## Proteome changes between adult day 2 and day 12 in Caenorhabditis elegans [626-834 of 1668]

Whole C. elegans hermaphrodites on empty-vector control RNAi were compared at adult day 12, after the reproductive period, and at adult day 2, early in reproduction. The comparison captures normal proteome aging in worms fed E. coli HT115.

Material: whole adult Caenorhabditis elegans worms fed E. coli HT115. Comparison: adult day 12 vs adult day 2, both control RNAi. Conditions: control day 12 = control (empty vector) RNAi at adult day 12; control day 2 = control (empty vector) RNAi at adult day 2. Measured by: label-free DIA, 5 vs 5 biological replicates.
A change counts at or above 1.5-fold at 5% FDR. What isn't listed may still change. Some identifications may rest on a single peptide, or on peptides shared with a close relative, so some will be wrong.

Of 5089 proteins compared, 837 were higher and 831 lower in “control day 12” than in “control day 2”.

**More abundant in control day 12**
Protein timeless homolog (tim-1): 2.7-fold; Epoxide hydrolase (CELE_W01A11.1): 2.6-fold; MFS domain-containing protein (C27A7.6): 2.6-fold; DUF19 domain-containing protein (CELE_F54F7.3): 2.6-fold; Glutamate carboxypeptidase 2 homolog (gcp-2.1): 2.6-fold; RNA-binding protein ASD-1 (asd-1): 2.6-fold; Neuropeptide-Like Protein (CELE_ZK813.7): 2.6-fold; Chromosomal passenger complex protein bir-1 (bir-1): 2.6-fold; Neuropeptide-Like Protein (CELE_Y57G11C.45): 2.6-fold; N-acetyltransferase domain-containing protein (CELE_ZK228.4): 2.6-fold; Collagen alpha-5(IV) chain (CELE_H17B01.2): 2.6-fold; Cation transporting ATPase (catp-3): 2.6-fold.
Kinase (CELE_ZK795.1): 2.6-fold; RNA polymerase I-specific transcription initiation factor tif-1A (tif-1A): 2.6-fold; MaLonyl CoA Decarboxylase (mlcd-1): 2.6-fold; Fatty Acid CoA Synthetase family (acs-11): 2.6-fold; Cathepsin L-like (cpl-1): 2.5-fold; Growth hormone-inducible transmembrane protein (CELE_K11H12.8): 2.5-fold; Gamma-glutamyltranspeptidase 1 (CELE_T03D8.6): 2.5-fold; Putative N(4)-(beta-N-acetylglucosaminyl)-L-asparaginase (R04B3.2): 2.5-fold; NADH dehydrogenase [ubiquinone] 1 alpha subcomplex subunit 1 (B0205.13): 2.5-fold; Kinesin-like protein (zen-4): 2.5-fold; CLE-1C protein (cle-1): 2.5-fold; G2/mitotic-specific cyclin-B3 (cyb-3): 2.5-fold.
HIstone Nuclear Factor p (P) homolog (hinf-1): 2.5-fold; CHromatin Assembly Factor (chaf-2): 2.5-fold; CUB_2 domain-containing protein (hpo-6): 2.5-fold; AIP/AIPL N-terminal FKBP-type PPIase domain-containing protein (C56C10.10): 2.5-fold; F-box domain-containing protein (CELE_F56A8.5): 2.5-fold; TransThyretin-Related family domain (ttr-54): 2.5-fold; Alpha,alpha-trehalose-phosphate synthase [UDP-forming] 1 (tps-1): 2.5-fold; TYRosinase (tyr-4): 2.5-fold; Zinc finger protein dpff-1 (dpff-1): 2.5-fold; Secreted protein (CELE_ZK856.7): 2.5-fold; Glutathione peroxidase 3 (gpx-3): 2.5-fold; Sigma non-opioid intracellular receptor 1 (CELE_W08F4.3): 2.5-fold.
TransThyretin-Related family domain (ttr-30): 2.5-fold; Vacuolar protein sorting-associated protein 13 (CELE_T08G11.1): 2.5-fold; Carboxylic ester hydrolase (CELE_T02B5.3): 2.4-fold; DeHydrogenases, Short chain (dhs-19): 2.4-fold; Putative protein heh-1 (heh-1): 2.4-fold; Carboxypeptidase E (egl-21): 2.4-fold; E3 ubiquitin-protein ligase ari-1.1 (ari-1.1): 2.4-fold; TransThyretin-Related family domain (ttr-36): 2.4-fold; Calexcitin-1 (cex-1): 2.4-fold; CYtoKinesis defect (cyk-4): 2.4-fold; Histone H2B 1 (his-11/his-41/his-48/…): 2.4-fold; Clc-like protein (CELE_K10D6.2): 2.4-fold.
Methyltransf_11 domain-containing protein (C51E3.9): 2.4-fold; Zinc finger protein lin-13 (lin-13): 2.4-fold; Abhydrolase domain-containing protein lid-1 (lid-1): 2.4-fold; RBR-type E3 ubiquitin transferase (C27A12.6): 2.4-fold; Putative metalloproteinase inhibitor tag-225 (tag-225): 2.4-fold; Uncharacterized protein C05D11.1 (C05D11.1): 2.4-fold; Lin-5 (Five) Interacting protein (lfi-1): 2.4-fold; Phage protein (CELE_K02B7.3): 2.4-fold; Zinc metalloproteinase nas-37 (nas-37): 2.4-fold; Mesocentin (dig-1): 2.4-fold; Catechol-O-MethylTransferase family (comt-5): 2.4-fold; InTestinal NeureXin-like (itx-1): 2.4-fold.
SWI/SNF nucleosome remodeling complex component (swsn-9): 2.4-fold; aralkylamine N-acetyltransferase (CELE_R13D11.4): 2.3-fold; MARVEL domain-containing protein (C39H7.4): 2.3-fold; TransThyretin-Related family domain (ttr-50): 2.3-fold; Piezo-type mechanosensitive ion channel component 1 (pezo-1): 2.3-fold; Histone RNA hairpin-binding protein (cdl-1): 2.3-fold; Fucose-specific lectin (CELE_F52E4.5): 2.3-fold; SaPosin-like Protein family (spp-15): 2.3-fold; KLOtho (Mammalian aging-associated protein) homolog (klo-1): 2.3-fold; Amidase domain-containing protein (CELE_Y53F4B.18): 2.3-fold; C-type lectin domain-containing protein 87 (clec-87): 2.3-fold; Serine carboxypeptidase ctsa-1.1 (ctsa-1.1): 2.3-fold.
Transcription factor lin-26 (lin-26): 2.3-fold; PERMeable eggshell (perm-5): 2.3-fold; LEM protein 2 (lem-2): 2.3-fold; Bypass of Response to Pheromone in yeast (brp-1): 2.3-fold; Transcription factor dcp-66 (dcp-66): 2.3-fold; Cationic amino acid transporter C-terminal domain-containing protein (CELE_F23F1.6): 2.3-fold; Cold-shock protein (C50F4.6): 2.3-fold; EF HanD calcium binding protein (efhd-1): 2.3-fold; Serpin domain-containing protein (srp-7): 2.3-fold; Prion-like-(Q/N-rich)-domain-bearing protein (pqn-52): 2.3-fold; Uncharacterized protein (CELE_T05A7.1): 2.3-fold; Acidic leucine-rich nuclear phosphoprotein 32-related protein 1 (F33H2.3): 2.3-fold.
Intermediate filament protein ifd-2 (ifd-2): 2.3-fold; CathePsin Z (cpz-2): 2.3-fold; Barrier-to-autointegration factor 1 (baf-1): 2.3-fold; Downstream Of DAF-16 (Regulated by DAF-16) (dod-23): 2.3-fold; Esterase C25G4.2 (C25G4.2): 2.3-fold; SCAVenger receptor (CD36 family) related (scav-3): 2.3-fold; Prothymosin alpha (CELE_T24B8.3): 2.3-fold; DUF4440 domain-containing protein (CELE_R02C2.7): 2.3-fold; TAR DNA-binding protein 43 N-terminal domain-containing protein (C27H5.2): 2.2-fold; Intermediate filament protein ifa-1 (ifa-1): 2.2-fold; SynaptoPHysin (sph-1): 2.2-fold; Galectin (lec-11): 2.2-fold.
Protein F37C4.5 (F37C4.5): 2.2-fold; BPTI/Kunitz inhibitor domain-containing protein (B0222.5): 2.2-fold; Flo11 domain-containing protein (CELE_M28.10): 2.2-fold; Beta-galactosidase (bgal-1): 2.2-fold; MARVEL domain-containing protein (CELE_F17H10.2): 2.2-fold; TMEM (Human TransMEMbrane protein) homolog (CELE_D1007.5): 2.2-fold; C-type lectin domain-containing protein 91 (clec-91): 2.2-fold; Secreted protein (CELE_F14B8.4): 2.2-fold; C-type LECtin (clec-223): 2.2-fold.

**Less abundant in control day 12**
Fatty Acid CoA Synthetase family (acs-5): 2.3-fold; RNA Polymerase I/III (A/C) shared subunit (rpac-40): 2.3-fold; Protein FMC1 homolog (C29E4.12): 2.3-fold; Putative UDP-glucuronosyltransferase ugt-50 (ugt-50): 2.3-fold; Prokaryotic-type class I peptide chain release factors domain-containing protein (CELE_T23B5.4): 2.3-fold; PAW domain-containing protein (CELE_Y50D4B.4): 2.2-fold; RNB domain-containing protein (CELE_W06E11.1): 2.2-fold; ASpartyl Protease (asp-14): 2.2-fold; ATP-dependent RNA helicase (B0511.6): 2.2-fold; CYtochrome P450 family (cyp-25a3): 2.2-fold; RNA helicase (C24H12.4): 2.2-fold; MonoCarboxylate Transporter family (mct-6): 2.2-fold; Uncharacterized protein (CELE_W04C9.4): 2.2-fold; E3 UFM1-protein ligase 1 homolog (ufl-1): 2.2-fold; UDP-glucuronosyltransferase (ugt-23): 2.2-fold; FAD-dependent oxidoreductase domain-containing protein 1 (CELE_M04B2.4): 2.2-fold; Probable multifunctional protein ADE2 (paic-1): 2.2-fold; Probable ribosome biogenesis protein RLP24 (rsl-24D1): 2.2-fold.
CHItinase-Like (chil-10): 2.2-fold; Pumilio domain-containing protein 5 (puf-5): 2.2-fold; Prolyl Carboxy Peptidase like (pcp-2): 2.2-fold; ShKT domain-containing protein (CELE_F23B12.4): 2.2-fold; Protein transport protein sec-16A.1 (sec-16A.1): 2.2-fold; Uncharacterized protein (tag-281): 2.2-fold; Long chain fatty acid elongase 6 (elo-6): 2.2-fold; Acyl-CoA-binding protein homolog 1 (acbp-1): 2.2-fold; Myotubularin-related protein 5 (mtm-5): 2.2-fold; Probable ATP-dependent RNA helicase DDX55 homolog (ZK512.2): 2.2-fold; Pre-rRNA-processing protein TSR1 homolog (tag-151): 2.2-fold; Fatty Acid CoA Synthetase family (acs-22): 2.2-fold; Fatty acid-binding protein homolog 6 (lbp-6): 2.2-fold; DUF833-domain-containing protein (CELE_Y80D3A.9): 2.2-fold; MD-2-related lipid-recognition domain-containing protein (CELE_F42A10.7): 2.2-fold; Large ribosomal subunit protein mL62 (CELE_R02F2.9): 2.2-fold; Probable very-long-chain enoyl-CoA reductase art-1 (art-1): 2.2-fold; Fatty Acid CoA Synthetase family (acs-13): 2.2-fold.
SRF-dependent transcription regulation-associated protein (C03H5.3): 2.2-fold; Clustered mitochondria protein homolog (clu-1): 2.1-fold; DNA-directed RNA polymerase subunit (rpoa-1): 2.1-fold; Putative ribosomal protein S6 kinase alpha-1 (rskn-1): 2.1-fold; Chromosome-Segregation and RNAi deficient (csr-1): 2.1-fold; Aspartic protease 6 (asp-6): 2.1-fold; BTB domain-containing protein (kvs-5): 2.1-fold; DeHydrogenases, Short chain (dhs-25): 2.1-fold; SaPosin-like Protein family (spp-3): 2.1-fold; Ribosomal protein, Large subunit, Acidic (P1) (rla-2): 2.1-fold; TransThyretin-Related family domain (CELE_Y73B6A.3): 2.1-fold; Biogenesis of lysosome-related organelles complex 1 subunit 1 (syp-2): 2.1-fold; Ribosome biogenesis protein NOP53 (Y39B6A.33): 2.1-fold; SPARC (ost-1): 2.1-fold; HTH OST-type domain-containing protein (CELE_F58G11.3): 2.1-fold; Protein SDA1 homolog (pro-3): 2.1-fold; Yeast SEC homolog (sec-61): 2.1-fold; Uncharacterized protein ZC262.2 (ZC262.2): 2.1-fold.
Ribosomal Protein, Large subunit (rpl-14): 2.1-fold; NADP-dependent oxidoreductase domain-containing protein (CELE_T08H10.1): 2.1-fold; Troponin I 1 (tni-1): 2.1-fold; CU (Copper) Chaperonin (cuc-1): 2.1-fold; Probable RNA-binding protein EIF1AD (ZK856.11): 2.1-fold; Patterned Expression Site (pes-9): 2.1-fold; Major sperm protein (tag-267): 2.1-fold; Mammalian cell Death Associated Protein related (dap-3): 2.1-fold; Xanthine dehydrogenase (CELE_F15E6.6): 2.1-fold; Fcf2 domain-containing protein (C18D11.3): 2.1-fold; Carboxypeptidase (CELE_K10C2.1): 2.1-fold; Putative hydroxypyruvate isomerase (C05D11.5): 2.1-fold; Dynein axonemal light chain 1 (CELE_R02F11.4): 2.1-fold; Protein disulfide-isomerase 2 (pdi-2): 2.1-fold; Transmembrane protein 135 homolog (tmem-135): 2.1-fold; ACyLtransferase-like (acl-4): 2.1-fold; Small-subunit processome Utp12 domain-containing protein (CELE_T10B5.3): 2.1-fold; URI (Unconventional prefoldin RPB5 Interactor) homolog (uri-1): 2.1-fold.
Probable inactive acireductone dioxygenase 1 (T01D1.4): 2.1-fold; Nucleolar protein dao-5 (dao-5): 2.1-fold; LiPocalin-Related protein (lpr-3): 2.1-fold; WD_REPEATS_REGION domain-containing protein (CELE_F49D11.10): 2-fold; Ribosomal Protein, Large subunit (rpl-34): 2-fold; Deoxyribonuclease-2 (nuc-1): 2-fold; Acyl-coenzyme A oxidase acox-1.1 (acox-1.1): 2-fold; Large ribosomal subunit protein uL14 (rpl-23): 2-fold; Nucleolar protein 56 (nol-56): 2-fold; Large ribosomal subunit protein uL6 (rpl-9): 2-fold; Acyl-coenzyme A oxidase acox-1.4 (acox-1.4): 2-fold; Proteasome activator complex subunit 3 (CELE_Y66D12A.9): 2-fold; Nucleolar complex protein 3 homolog (C37H5.5): 2-fold; Nucleoside-diphosphate kinase (CELE_W04E12.7): 2-fold; Small-subunit processome Utp12 domain-containing protein (CELE_F13H8.2): 2-fold; Small ribosomal subunit protein uS12 (rps-23): 2-fold; Density-regulated protein homolog (Y47D3A.21): 2-fold; TransKeTolase homolog (tkt-1): 2-fold.
Adenosylhomocysteinase (ahcy-1): 2-fold; pre-mRNA 3' end processing protein pfs-2 (pfs-2): 2-fold; Large ribosomal subunit protein eL24 (rpl-24): 2-fold; Alkyldihydroxyacetonephosphate synthase (ads-1): 2-fold; Ribosomal Protein, Small subunit (rps-18): 2-fold; DAZ protein 1 (daz-1): 2-fold; Putative glycerophosphocholine phosphodiesterase GPCPD1 homolog 2 (gpcp-2): 2-fold; GRounDhog (Hedgehog-like family) (grd-3): 2-fold; RNA helicase (CELE_Y94H6A.5): 2-fold; ABC transporter, class F (abcf-2): 2-fold; Mitochondrial Ribosomal Protein, Large (mrpl-17): 2-fold; Fumarylacetoacetase (fah-1): 2-fold; Large ribosomal subunit protein uL15 (CELE_Y37E3.8): 2-fold; Nuclear Pore complex Protein (npp-2): 2-fold.